RHTO_03696 (Small subunit ribosomal protein S16) in Rhodotorula toruloides

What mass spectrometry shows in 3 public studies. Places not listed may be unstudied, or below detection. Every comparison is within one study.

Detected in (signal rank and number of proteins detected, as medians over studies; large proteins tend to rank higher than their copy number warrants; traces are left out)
* cultured cells | no. 1000 of 2800 (3 studies, 950 to 1100)

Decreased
* xylose vs glucose as sole carbon source, in Rhodotorula toruloides CBS 14 cells grown in batch bioreactor cultures under nitrogen limitation: 1.8-fold (n=3)
* 120 h stationary phase vs 48 h exponential phase, in Rhodotorula toruloides cells grown on xylose in batch bioreactors: 2.1-fold (n=3)
* 168 h late stationary phase vs 48 h exponential phase, in Rhodotorula toruloides cells grown on xylose in batch bioreactors: 1.8-fold (n=3)